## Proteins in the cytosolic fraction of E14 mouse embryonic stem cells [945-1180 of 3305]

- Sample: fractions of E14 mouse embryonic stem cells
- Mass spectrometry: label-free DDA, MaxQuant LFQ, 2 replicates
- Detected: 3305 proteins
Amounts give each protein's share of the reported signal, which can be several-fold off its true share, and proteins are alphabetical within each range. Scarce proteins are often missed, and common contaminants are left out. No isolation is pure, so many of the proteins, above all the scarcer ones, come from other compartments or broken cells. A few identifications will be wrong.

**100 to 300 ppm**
- Acaa1a/Acaa1b
- Actr1b
- Aifm1
- Akap8
- Anln
- Anxa1
- Anxa3
- Anxa5
- Ap2a1
- Ap2m1
- Arhgap1
- Arpp19
- Bax
- Bcas2
- Bcat2
- Bop1
- Carm1
- Ccar1
- Cdk11b
- Cnpy2
- Cops7a
- Cops8
- Cotl1
- Cox5a
- Cpsf2
- Cpsf3
- Crabp1
- Cstf2
- Cth
- Ctnnb1
- Ctnnbl1
- Ctr9
- Cttn
- Cul1
- Cyb5a
- Cycs
- Cyfip1
- Cyrib
- Dctpp1
- Ddost
- Ddx19a
- Ddx3y
- Ddx46
- Dync1i2
- Dynll1
- Eef1e1
- Eif2b2
- Eif2b4
- Elp3
- Eml4
- Exosc10
- Fam98b
- Fbl
- Fblim1
- Fen1
- Fkbp5
- Gclm
- Gdi1
- Gfm1
- Gnai2
- Gnb2
- Gnpda1
- Gnpnat1
- Grhpr
- Gtf2f1
- Hadh
- Heatr3
- Hnrnpul1
- Hsd17b4
- Impa1
- Itpa
- Kdm1a
- Kpna4
- Kpna6
- Larp4
- Lman2
- Lmnb1
- Lrrc40
- Lypla1
- Mad2l1
- Mix23
- Mms19
- Mov10
- Mre11
- Mrpl12
- Mta2
- Mtpn
- Napa
- Nedd8
- Nmd3
- Nmt2
- Nol9
- Nploc4
- Nudcd2
- Nudcd3
- Nudt5
- Nup160
- Nup214
- Nup62
- Nxf1
- Pak1ip1
- Pcnp
- Pds5a
- Pfdn1
- Pfdn6
- Picalm
- Pitpnb
- Pnpt1
- Pold1
- Polr1a
- Ppp1r12a
- Ppp1r2
- Psme2
- Psme4
- Pspc1
- Rab14
- Raly
- Ranbp3
- Rcc1
- Rfc2
- Rfc3
- Rfc5
- Rif1
- Riox2
- Rpa3
- Rrm2
- Rrp12
- Rsu1
- Samhd1
- Sart1
- Sec13
- Sec61b
- Senp3
- Sephs1
- Sgta
- Skic8
- Slc25a4
- Smu1
- Snrnp40
- Snrpe
- Snw1
- Srsf5
- Srsf6
- Sumo1
- Sympk
- Tbcd
- Timm13
- Tnpo2
- Tns3
- Tomm70
- Trim71
- Trnt1
- Tuba4a
- Twf1
- Ube2o
- Ube2z
- Ubr7
- Usp39
- Wdhd1
- Ythdf1
- Znf622
- Zscan21

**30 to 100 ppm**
- Acp6
- Arf4
- Arpc3
- Atp5f1c
- Atp5pb
- Atp5pf
- Bpnt1
- Btf3l4
- Bub1b
- Ccdc93
- Chmp4b
- Ckap5
- Clpp
- Coa7
- Cope
- Copz1
- Csrp1
- Cul2
- Dhx36
- Eif2b1
- Eif2d
- Erp29
- Erp44
- Ftl1
- Gbp1
- Gcsh
- Glg1
- Gpx4
- Gsto1
- Gtf2e2
- Gtpbp4
- Ipo11
- Manf
- Map1s
- Map2k1
- Med27
- Mesd
- Mrto4
- Naa10
- Ndufs1
- Npc2
- Nudcd1
- Oxsr1
- Polr2e
- Ppil1
- Ppp4c
- Ppp6c
- Prpf31
- Prpf6
- Prune1
- Psmg1
- Ptk7
- Rae1
- Rrp1b
- Rrp9
- Seh1l
- Snx3
- Spag7
- Stk24
- Tra2b
- Txlna
- U2surp
- Uba3
- Ube2m
- Ube3a
- Ubfd1
- Ugdh
- Vasp
- Vps26a
- Vps4b
- Xpo4
- Zc3h15
- Zfr
- Znf207